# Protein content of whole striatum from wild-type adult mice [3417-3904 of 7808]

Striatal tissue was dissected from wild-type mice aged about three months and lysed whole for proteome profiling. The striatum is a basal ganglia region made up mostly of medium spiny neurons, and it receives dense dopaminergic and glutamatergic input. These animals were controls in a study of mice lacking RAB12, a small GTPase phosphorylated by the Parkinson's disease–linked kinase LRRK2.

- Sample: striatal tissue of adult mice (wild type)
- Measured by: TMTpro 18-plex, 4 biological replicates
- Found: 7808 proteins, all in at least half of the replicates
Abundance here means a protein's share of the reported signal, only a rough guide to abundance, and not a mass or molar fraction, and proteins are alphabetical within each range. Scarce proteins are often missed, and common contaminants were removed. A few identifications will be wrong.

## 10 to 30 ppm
gene,protein
2610301B20Rik,RIKEN cDNA 2610301B20 gene
4930432E11Rik,WD repeat-containing protein 87
A2m,Alpha-2-macroglobulin-P
Aarsd1,Alanyl-tRNA editing protein Aarsd1
Abcb1a,ATP-dependent translocase ABCB1
Abcb6,ATP-binding cassette sub-family B member 6
Abcd2,ATP-binding cassette sub-family D member 2
Abhd14b,Putative protein-lysine deacylase ABHD14B
Abraxas2,BRISC complex subunit Abraxas 2
Acot6,Acyl-coenzyme A thioesterase 6
Acsl5,Long-chain-fatty-acid--CoA ligase 5
Adck1,AarF domain-containing protein kinase 1
Adgrb1,Adhesion G protein-coupled receptor B1
Adgrb3,Adhesion G protein-coupled receptor B3
Adgrl2,Adhesion G protein-coupled receptor L2
Adib,Adiponectin b
Afg1l,AFG1-like ATPase
Ago2,Protein argonaute-2
Agrn,Agrin
Aifm3,Apoptosis-inducing factor 3
Akap1,"A-kinase anchor protein 1, mitochondrial"
Akr1e2,"1,5-anhydro-D-fructose reductase"
Aktip,AKT-interacting protein
Alg1,Chitobiosyldiphosphodolichol beta-mannosyltransferase
Ankh,Mineralization regulator ANKH
Ankrd34a,Ankyrin repeat domain 34A
Ano3,Anoctamin-3
Apc,Adenomatous polyposis coli protein
Appl2,DCC-interacting protein 13-beta
Arfgap3,ADP-ribosylation factor GTPase-activating protein 3
Arhgap17,Rho GTPase-activating protein 17
Arhgap25,Rho GTPase-activating protein 25
Arhgap5,Rho GTPase-activating protein 5
Arl6,ADP-ribosylation factor-like protein 6
Arpp21,cAMP-regulated phosphoprotein 21
Asic1,Acid-sensing ion channel 1
Aspscr1,Tether containing UBX domain for GLUT4
Atg5,Autophagy protein 5
Atp2c1,Calcium-transporting ATPase type 2C member 1
Atp5pf,"ATP synthase peripheral stalk subunit F6, mitochondrial"
Atp8b4,Phospholipid-transporting ATPase
Atrn,Attractin
Babam1,BRISC and BRCA1-A complex member 1
Babam2,BRISC and BRCA1-A complex member 2
Bcat2,"Branched-chain-amino-acid aminotransferase, mitochondrial"
Birc6,Dual E2 ubiquitin-conjugating enzyme/E3 ubiquitin-protein ligase BIRC6
Bltp1,Bridge-like lipid transfer protein family member 1
Bmerb1,bMERB domain-containing protein 1
Bmpr2,Bone morphogenetic protein receptor type-2
Bola1,BolA-like protein 1
Btbd8,BTB/POZ domain-containing protein 8
Btk,Tyrosine-protein kinase BTK
C1qtnf4,Complement C1q tumor necrosis factor-related protein 4
Camsap1,Calmodulin-regulated spectrin-associated protein 1
Carmil2,"Capping protein, Arp2/3 and myosin-I linker protein 2"
Cast,Calpastatin
Cav1,Caveolin-1
Cavin1,Caveolae-associated protein 1
Cbr4,3-oxoacyl-[acyl-carrier-protein] reductase
Cc2d1b,Coiled-coil and C2 domain-containing protein 1B
Ccdc102a,Coiled-coil domain-containing protein 102A
Ccdc63,Coiled-coil domain-containing protein 63
Cd38,ADP-ribosyl cyclase/cyclic ADP-ribose hydrolase 1
Cd99l2,CD99 antigen-like protein 2
Cdh10,Cadherin-10
Cdh11,Cadherin-11
Cdh4,Cadherin-4
Cdip1,Cell death-inducing p53-target protein 1
Cdk14,Cyclin-dependent kinase 14
Cdk5rap3,CDK5 regulatory subunit-associated protein 3
Celf4,CUGBP Elav-like family member 4
Cerkl,Ceramide kinase-like
Cfap418,Cilia- and flagella-associated protein 418
Chm,Rab proteins geranylgeranyltransferase component A 1
Chmp7,Charged multivesicular body protein 7
Chrm1,Muscarinic acetylcholine receptor M1
Clcn6,H(+)/Cl(-) exchange transporter 6
Clec16a,Protein CLEC16A
Clip3,CAP-Gly domain-containing linker protein 3
Clpx,"ATP-dependent clpX-like chaperone, mitochondrial"
Clstn2,Calsyntenin-2
Clvs2,Clavesin-2
Cnot1,CCR4-NOT transcription complex subunit 1
Cnpy2,Protein canopy homolog 2
Cntn3,Contactin-3
Cntn6,Contactin-6
Cntnap4,Contactin-associated protein-like 4
Cog4,Conserved oligomeric Golgi complex subunit 4
Commd2,COMM domain-containing protein 2
Comtd1,Catechol O-methyltransferase domain-containing protein 1
Cops8,COP9 signalosome complex subunit 8
Coq8a,"Atypical kinase COQ8A, mitochondrial"
Cox7a2l,"Cytochrome c oxidase subunit 7A2-like, mitochondrial"
Cptp,Ceramide-1-phosphate transfer protein
Crabp1,Cellular retinoic acid-binding protein 1
Crabp2,Cellular retinoic acid-binding protein 2
Crkl,Crk-like protein
Cryzl1,Quinone oxidoreductase-like protein 1
Csnk1g2,Casein kinase I isoform gamma-2
Csnk1g3,Casein kinase I isoform gamma-3
Cstf2,BetaCstF-64 variant 3
Cuedc2,CUE domain-containing protein 2
Cuta,Protein CutA
Cyth4,Cytohesin-4
D17h6s53e,Uncharacterized protein C6orf47 homolog
Dagla,Diacylglycerol lipase-alpha
Dcaf8,DDB1- and CUL4-associated factor 8
Dcps,m7GpppX diphosphatase
Dcun1d2,DCN1-like protein 2
Ddx42,ATP-dependent RNA helicase DDX42
Ddx46,Probable ATP-dependent RNA helicase DDX46
Dennd4c,DENN domain-containing protein 4C
Dhodh,"Dihydroorotate dehydrogenase (quinone), mitochondrial"
Dixdc1,Dixin
Dkc1,H/ACA ribonucleoprotein complex subunit DKC1
Dmac2l,"ATP synthase subunit s, mitochondrial"
Dmd,Dystrophin
Dnajb11,DnaJ homolog subfamily B member 11
Dnajb14,DnaJ homolog subfamily B member 14
Dnajc7,DnaJ homolog subfamily C member 7
Doc2a,Double C2-like domain-containing protein alpha
Dpp8,Dipeptidyl peptidase 8
Dpp9,Dipeptidyl peptidase 9
Drg1,Developmentally-regulated GTP-binding protein 1
Dst,
Dtd2,D-aminoacyl-tRNA deacylase 2
Dtymk,Thymidylate kinase
Dzank1,Double zinc ribbon and ankyrin repeat-containing protein 1
Ecpas,Proteasome adapter and scaffold protein ECM29
Eef1e1,Eukaryotic translation elongation factor 1 epsilon-1
Efnb3,Ephrin-B3
Eif2b5,Translation initiation factor eIF2B subunit epsilon
Eif3k,Eukaryotic translation initiation factor 3 subunit K
Elfn2,Protein phosphatase 1 regulatory subunit 29
Elp1,Elongator complex protein 1
Elp2,Elongator complex protein 2
Elp3,Elongator complex protein 3
Emc8,ER membrane protein complex subunit 8
Eml4,Echinoderm microtubule-associated protein-like 4
Epha3,Ephrin type-A receptor 3
Epha7,Ephrin type-A receptor 7
Ephb1,Ephrin type-B receptor 1
Ephb3,Ephrin type-B receptor 3
Eps8,Epidermal growth factor receptor kinase substrate 8
Ermp1,Endoplasmic reticulum metallopeptidase 1
Exoc6,Exocyst complex component
Exoc6b,Exocyst complex component 6B
F13a1,WHEP-TRS domain-containing protein
F8a,40-kDa huntingtin-associated protein
Fam171a2,Protein FAM171A2
Fam234b,Protein FAM234B
Fbxo38,F-box only protein 38
Fcsk,L-fucose kinase
Flii,Protein flightless-1 homolog
Flnb,Filamin-B
Flnc,Filamin-C
Flrt3,Leucine-rich repeat transmembrane protein FLRT3
Fn3k,Fructosamine-3-kinase
Folh1,Glutamate carboxypeptidase 2
Frk,Tyrosine-protein kinase FRK
Fsd1l,FSD1-like protein
Galk1,Galactokinase
Galk2,N-acetylgalactosamine kinase
Gapvd1,GTPase-activating protein and VPS9 domain-containing protein 1
Gba2,Non-lysosomal glucosylceramidase
Gcc1,GRIP and coiled-coil domain-containing protein 1
Get1,Guided entry of tail-anchored proteins factor 1
Get4,Golgi to ER traffic protein 4 homolog
Gipc1,PDZ domain-containing protein GIPC1
Gjb6,Gap junction beta-6 protein
Gldc,"Glycine dehydrogenase (decarboxylating), mitochondrial"
Gm13102,Predicted gene 13102
Gm49510,"Predicted gene, 49510"
Gm7298,Predicted gene 7298
Gmds,"GDP-mannose 4,6 dehydratase"
Golga7,Golgin subfamily A member 7
Gopc,Golgi-associated PDZ and coiled-coil motif-containing protein
Gpaa1,GPI-anchor transamidase component GPAA1
Gpc4,Glypican-4
Gpr151,G-protein coupled receptor 151 protein
Grik2,"Glutamate receptor ionotropic, kainate 2"
Gripap1,
Grk6,G protein-coupled receptor kinase 6
Gsdme,Gasdermin-E
Gucy1a1,Guanylate cyclase soluble subunit alpha-1
H13,Histocompatibility 13
H1f10,"H1 histone family, member X"
Haghl,Hydroxyacylglutathione hydrolase-like protein
Hap1,Huntingtin-associated protein 1
Hax1,HCLS1-associated protein X-1
Hdac11,Histone deacetylase 11
Hectd1,E3 ubiquitin-protein ligase HECTD1
Hm13,Signal peptide peptidase
Hmgn1,Non-histone chromosomal protein HMG-14
Hsd17b8,(3R)-3-hydroxyacyl-CoA dehydrogenase
Hspb1,Heat shock protein beta-1
Igk,Light chain kappa
Ik,Protein Red
Il1rap,Interleukin-1 receptor accessory protein
Il1rapl1,Interleukin-1 receptor accessory protein-like 1
Ildr2,Immunoglobulin-like domain-containing receptor 2
Ilvbl,2-hydroxyacyl-CoA lyase 2
Ipcef1,Interactor protein for cytohesin exchange factors 1
Ipo4,Importin-4
Iqcb1,IQ calmodulin-binding motif-containing protein 1
Irgq,Immunity-related GTPase family Q protein
Isca1,"Iron-sulfur cluster assembly 1 homolog, mitochondrial"
Itch,E3 ubiquitin-protein ligase Itchy
Itgav,Integrin alpha-V
Itm2b,Integral membrane protein 2B
Jph3,Junctophilin-3
Katnal1,Katanin p60 ATPase-containing subunit A-like 1
Kazn,Kazrin
Kcmf1,E3 ubiquitin-protein ligase KCMF1
Kcnc1,Voltage-gated potassium channel KCNC1
Kcnq3,Potassium voltage-gated channel subfamily KQT member 3
Kif13b,Kinesin family member 13B
Kng1,Kininogen-1
Ksr1,Kinase suppressor of Ras 1
Kyat3,Kynurenine--oxoglutarate transaminase 3
Lamtor3,Ragulator complex protein LAMTOR3
Lclat1,Lysocardiolipin acyltransferase 1
Letmd1,LETM1 domain-containing protein 1
Limch1,LIM and calponin homology domains-containing protein 1
Limd2,LIM domain-containing protein 2
Lman2,Vesicular integral-membrane protein VIP36
Lman2l,VIP36-like protein
Lpgat1,MKIAA0205 protein
Lrrc4,Leucine-rich repeat-containing protein 4
Lrrc4b,Leucine-rich repeat-containing protein 4B
Lrrc4c,Leucine-rich repeat-containing protein 4C
Lrrc8c,Volume-regulated anion channel subunit LRRC8C
Lrrk2,Leucine-rich repeat serine/threonine-protein kinase 2
Lsm2,U6 snRNA-associated Sm-like protein LSm2
Lsm8,U6 snRNA-associated Sm-like protein LSm8
Luc7l,Putative RNA-binding protein Luc7-like 1
Lysmd2,LysM and putative peptidoglycan-binding domain-containing protein 2
Lzts1,Leucine zipper putative tumor suppressor 1
Macroh2a2,Core histone macro-H2A.2
Maged1,Melanoma-associated antigen D1
Magi1,"Membrane-associated guanylate kinase, WW and PDZ domain-containing protein 1"
Magoh,Protein mago nashi homolog
Map2k3,Dual specificity mitogen-activated protein kinase kinase 3
Map2k7,Dual specificity mitogen-activated protein kinase kinase 7
Marcksl1,MARCKS-related protein
Mast1,Microtubule-associated serine/threonine-protein kinase 1
Mast3,Microtubule-associated serine/threonine-protein kinase 3
Mblac2,Acyl-coenzyme A thioesterase MBLAC2
Mcam,Cell surface glycoprotein MUC18
Mdp1,Magnesium-dependent phosphatase 1
Mfsd4a,Major facilitator superfamily domain-containing protein 4A
Mia3,Transport and Golgi organization protein 1 homolog
Mib1,E3 ubiquitin-protein ligase MIB1
Micu3,"Calcium uptake protein 3, mitochondrial"
Mien1,Migration and invasion enhancer 1
Mlycd,"Malonyl-CoA decarboxylase, mitochondrial"
Mmab,Corrinoid adenosyltransferase MMAB
Mob2,MOB kinase activator 2
Mpp7,MAGUK p55 subfamily member 7
Mrpl11,Large ribosomal subunit protein uL11m
Mrpl3,Large ribosomal subunit protein uL3m
Mrpl45,Large ribosomal subunit protein mL45
Mrps15,Small ribosomal subunit protein uS15m
Mrps27,Small ribosomal subunit protein mS27
Mrps35,Small ribosomal subunit protein mS35
Mrps9,Small ribosomal subunit protein uS9m
Mtap,S-methyl-5'-thioadenosine phosphorylase
Mtmr7,Phosphatidylinositol-3-phosphate phosphatase MTMR7
Myo15a,Unconventional myosin-XV
Myorg,Myogenesis-regulating glycosidase
Nap1l5,Nucleosome assembly protein 1-like 5
Nck1,SH2/SH3 adapter protein Nck1
Nck2,Cytoplasmic protein NCK2
Ncln,BOS complex subunit NCLN
Ndufaf5,"Arginine-hydroxylase NDUFAF5, mitochondrial"
Npc1,NPC intracellular cholesterol transporter 1
Npcd,Neuronal pentraxin chromo domain
Nptx2,Neuronal pentraxin-2
Nr3c1,Glucocorticoid receptor
Nrbp2,Nuclear receptor-binding protein 2
Nrd1,"Nardilysin, N-arginine dibasic convertase, NRD convertase 1"
Nub1,NEDD8 ultimate buster 1
Nudt5,ADP-sugar pyrophosphatase
Numa1,Nuclear mitotic apparatus protein 1
Nup205,MKIAA0225 protein
Nup54,Nuclear pore complex protein Nup54
Nup93,Nuclear pore complex protein Nup93
Ocrl,Inositol polyphosphate 5-phosphatase OCRL
Ogfr,Opioid growth factor receptor
Olfm2,Noelin-2
Olfml3,Olfactomedin-like protein 3
Osbpl10,Oxysterol-binding protein-related protein 10
Otof,Otoferlin
Otud7b,OTU domain-containing protein 7B
Oxnad1,Oxidoreductase NAD-binding domain-containing protein 1
Oxsm,"3-oxoacyl-[acyl-carrier-protein] synthase, mitochondrial"
Pam,Peptidyl-glycine alpha-amidating monooxygenase
Papss2,Bifunctional 3'-phosphoadenosine 5'-phosphosulfate synthase 2
Pbdc1,Protein PBDC1
Pcdhgc5,Pcdhgc5 protein
Pcnp,PEST proteolytic signal-containing nuclear protein
Pdia6,
Pds5b,Sister chromatid cohesion protein PDS5 homolog B
Pdxdc1,Pyridoxal-dependent decarboxylase domain-containing protein 1
Pex14,Peroxisomal membrane protein PEX14
Pex19,Peroxisomal biogenesis factor 19
Pgap1,GPI inositol-deacylase
Pgbd5,PiggyBac transposable element-derived protein 5
Pgm2,Phosphopentomutase
Phactr3,Phosphatase and actin regulator 3
Phf20,PHD finger protein 20
Phf5a,PHD finger-like domain-containing protein 5A
Phkb,Phosphorylase b kinase regulatory subunit beta
Pigk,GPI-anchor transamidase
Pik3c3,Phosphatidylinositol 3-kinase catalytic subunit type 3
Pik3r1,Phosphatidylinositol 3-kinase regulatory subunit alpha
Plbd2,Putative phospholipase B-like 2
Plekha5,"Pleckstrin homology domain-containing, family A member 5"
Plppr1,Phospholipid phosphatase-related protein type 1
Plxnb3,Plexin-B3
Pmfbp1,Polyamine-modulated factor 1-binding protein 1
Pnn,Pinin
Pnpla8,Calcium-independent phospholipase A2-gamma
Ppig,Peptidyl-prolyl cis-trans isomerase G
Ppp1r16b,Protein phosphatase 1 regulatory inhibitor subunit 16B
Ppp4r4,Serine/threonine-protein phosphatase 4 regulatory subunit 4
Pptc7,Protein phosphatase PTC7 homolog
Prelid3a,PRELI domain containing protein 3A
Prex1,"Phosphatidylinositol 3,4,5-trisphosphate-dependent Rac exchanger 1 protein"
Prickle2,Prickle-like 2 (Drosophila)
Prkaa2,5'-AMP-activated protein kinase catalytic subunit alpha-2
Prom1,Prominin-1
Prpf18,Pre-mRNA-splicing factor 18
Psd2,PH and SEC7 domain-containing protein 2
Psmg1,Proteasome assembly chaperone 1
Psph,Phosphoserine phosphatase
Ptdss1,Phosphatidylserine synthase 1
Ptprb,Receptor-type tyrosine-protein phosphatase beta
Pum1,Pumilio homolog 1
Q9CYI0,Protein Njmu-R1
Rab11fip5,MKIAA0857 protein
Rab9b,Ras-related protein Rab-9B
Rabgef1,Rab5 GDP/GTP exchange factor
Raly,RNA-binding protein Raly
Ralyl,RNA-binding Raly-like protein
Raph1,Ras association (RalGDS/AF-6) and pleckstrin homology domains 1
Rasa1,RAS p21 protein activator 1
Rasa4,Ras GTPase-activating protein 4
Rassf5,Ras association domain-containing protein 5
Rbfox3,RNA binding protein fox-1 homolog 3
Rbm3,RNA-binding protein 3
Rbm39,RNA-binding protein 39
Rbp1,Retinol-binding protein 1
Rgs8,Regulator of G-protein signaling 8
Rhot2,Mitochondrial Rho GTPase 2
Rnf141,RING finger protein 141
Rnf7,RING-box protein 2
Rpl32,Large ribosomal subunit protein eL32
Rps6ka5,Ribosomal protein S6 kinase alpha-5
Rsu1,Ras suppressor protein 1
Ryr1,Ryanodine receptor 1
S1pr5,Sphingosine 1-phosphate receptor 5
Scrib,Protein scribble homolog
Sdc3,Syndecan-3
Sdc4,Syndecan-4
Sdcbp,Syntenin-1
Sec14l3,SEC14-like 3 (S. cerevisiae)
Sec61a1,Protein transport protein Sec61 subunit alpha isoform 1
Sec61a2,Protein transport protein Sec61 subunit alpha isoform 2
Serinc1,Serine incorporator 1
Serinc3,Serine incorporator 3
Serpine2,Glia-derived nexin
Sez6l2,Seizure 6-like protein 2
Sf1,Splicing factor 1
Sf3a1,Splicing factor 3A subunit 1
Sf3a3,Splicing factor 3A subunit 3
Sh2d5,SH2 domain-containing protein 5
Shc3,SHC-transforming protein 3
Shfl,Shiftless antiviral inhibitor of ribosomal frameshifting protein homolog
Sipa1l2,Signal-induced proliferation-associated 1-like protein 2
Sipa1l3,Signal-induced proliferation-associated 1-like protein 3
Sirt3,NAD-dependent protein deacetylase sirtuin-3
Sirt5,"NAD-dependent protein deacylase sirtuin-5, mitochondrial"
Slc14a1,Urea transporter 1
Slc16a7,Monocarboxylate transporter 2
Slc20a2,Sodium-dependent phosphate transporter 2
Slc30a6,Zinc transporter 6
Slc39a12,Zinc transporter ZIP12
Slc39a6,Zinc transporter ZIP6
Slc43a2,Large neutral amino acids transporter small subunit 4
Slc4a3,Anion exchange protein 3
Slc7a10,Asc-type amino acid transporter 1
Slc7a5,Large neutral amino acids transporter small subunit 1
Slc8a3,Sodium/calcium exchanger 3
Smarca1,SWI/SNF-related matrix-associated actin-dependent regulator of chromatin subfamily A member 1
Smg8,Nonsense-mediated mRNA decay factor SMG8
Snrk,SNF-related serine/threonine-protein kinase
Snrpd3,Small nuclear ribonucleoprotein Sm D3
Sntb1,Beta-1-syntrophin
Sntb2,Beta-2-syntrophin
Snx16,Sorting nexin-16
Snx30,Sorting nexin-30
Son,Protein SON
Spag1,Sperm-associated antigen 1
Spats2l,SPATS2-like protein
Spg7,Mitochondrial inner membrane m-AAA protease component paraplegin
Spire1,Protein spire homolog 1
Spred1,"Sprouty-related, EVH1 domain-containing protein 1"
Srp68,Signal recognition particle subunit SRP68
Srpk1,SRSF protein kinase 1
Srpra,Signal recognition particle receptor subunit alpha
Ssr3,Translocon-associated protein subunit gamma
Ssr4,Translocon-associated protein subunit delta
Stk10,Serine/threonine-protein kinase 10
Stk38,Serine/threonine-protein kinase 38
Stx4,Syntaxin-4
Stx6,Syntaxin-6
Supt16h,FACT complex subunit SPT16
Synpo2,Synaptopodin-2
Syt11,Synaptotagmin-11
Tacc2,Transforming acidic coiled-coil-containing protein 2
Taco1,Translational activator of cytochrome c oxidase 1
Taok3,Serine/threonine-protein kinase TAO3
Tbc1d13,TBC1 domain family member 13
Tbc1d9b,TBC1 domain family member 9B
Tbcc,Tubulin-specific chaperone C
Tdrkh,Tudor and KH domain-containing protein
Tenm1,Teneurin-1
Tial1,Nucleolysin TIAR
TIAM2,TIAM2
Timm22,Mitochondrial import inner membrane translocase subunit Tim22
Tk2,"Thymidine kinase 2, mitochondrial"
Tkfc,Triokinase/FMN cyclase
Tm9sf3,Transmembrane 9 superfamily member 3
Tmeff1,Tomoregulin-1
Tmem109,Voltage-gated monoatomic cation channel TMEM109
Tmem132b,Transmembrane protein 132B
Tmem178a,Transmembrane protein 178A
Tmem231,Transmembrane protein 231
Tor1aip1,Torsin-1A-interacting protein 1
Traf3ip1,TRAF3-interacting protein 1
Trappc11,Trafficking protein particle complex subunit 11
Trappc13,Trafficking protein particle complex subunit 13
Trip12,E3 ubiquitin-protein ligase TRIP12
Ttbk2,Tau-tubulin kinase 2
Ttc39c,Tetratricopeptide repeat protein 39C
Ttll12,Tubulin--tyrosine ligase-like protein 12
Ttr,Transthyretin
Tub,Tubby protein
Tubg1,Tubulin gamma-1 chain
Tubg2,Tubulin gamma-2 chain
Tusc3,Dolichyl-diphosphooligosaccharide--protein glycosyltransferase subunit TUSC3
Txlna,Alpha-taxilin
Ubash3b,Ubiquitin-associated and SH3 domain-containing protein B
Ube3b,Ubiquitin-protein ligase E3B
Ube4a,Ubiquitin conjugation factor E4 A
Ubqln4,Ubiquilin-4
Ubxn1,UBX domain-containing protein 1
uc007xah.1,
uc012cef.1,
Uck1,Uridine-cytidine kinase 1
Ugt8,2-hydroxyacylsphingosine 1-beta-galactosyltransferase
Uhrf1bp1,MKIAA4127 protein
Uqcc2,Ubiquinol-cytochrome c reductase complex assembly factor 2
Usp19,Ubiquitin carboxyl-terminal hydrolase 19
Usp4,Ubiquitin carboxyl-terminal hydrolase 4
Vcam1,Vascular cell adhesion protein 1
Vgf,Neurosecretory protein VGF
Vps18,Vacuolar protein sorting-associated protein 18 homolog
Vps25,Vacuolar protein-sorting-associated protein 25
Vps33b,Vacuolar protein sorting-associated protein 33B
Vps41,Vacuolar protein sorting-associated protein 41 homolog
Vps8,Vacuolar protein sorting-associated protein 8 homolog
Washc1,WASH complex subunit 1
Wdr13,WD repeat-containing protein 13
Wdr41,WD repeat-containing protein 41
Wipf2,WAS/WASL-interacting protein family member 2
Wwp1,NEDD4-like E3 ubiquitin-protein ligase WWP1
Yars2,"Tyrosine--tRNA ligase, mitochondrial"
Zc3h18,Zinc finger CCCH domain-containing protein 18
Zdhhc5,Palmitoyltransferase ZDHHC5
Zer1,Protein zer-1 homolog
Zfr,Zinc finger RNA-binding protein
Zfyve1,Zinc finger FYVE domain-containing protein 1
Zfyve19,Abscission/NoCut checkpoint regulator
Zmat2,Zinc finger matrin-type protein 2
Znf536,Zinc finger protein 536
Zyx,Zyxin